Serum free fatty acids in sepsis-induced indirect ARDS versus health-screening controls (Homo sapiens)

Indirect (extrapulmonary) ARDS develops when a septic source outside the lung causes lung injury through systemic inflammation and endothelial damage. Serum was taken from ICU sepsis patients with this form of ARDS within 48 hours of admission. It was compared with serum from healthy adults attending a health-screening centre, and free fatty acids were measured by targeted GC-MS.

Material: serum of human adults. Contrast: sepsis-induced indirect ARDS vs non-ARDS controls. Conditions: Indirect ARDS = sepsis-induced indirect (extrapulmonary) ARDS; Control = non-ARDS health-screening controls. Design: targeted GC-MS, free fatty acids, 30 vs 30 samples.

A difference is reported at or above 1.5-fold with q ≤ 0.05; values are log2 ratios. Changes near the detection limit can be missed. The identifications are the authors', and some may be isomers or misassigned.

Of 8 compounds tested, none was higher and 2 lower in “Indirect ARDS” than in “Control”.

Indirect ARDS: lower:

| Name | Log2 fold change |
| --- | --- |
| Arachidonic acid | -1.0 |
| Docosahexaenoic acid | -1.0 |

Arachidonic acid and docosahexaenoic acid, both long-chain polyunsaturated fatty acids, are lower in patients. The controls were healthy outpatients rather than septic patients without ARDS. Differences may therefore reflect sepsis, critical illness, feeding state or treatment as much as ARDS itself.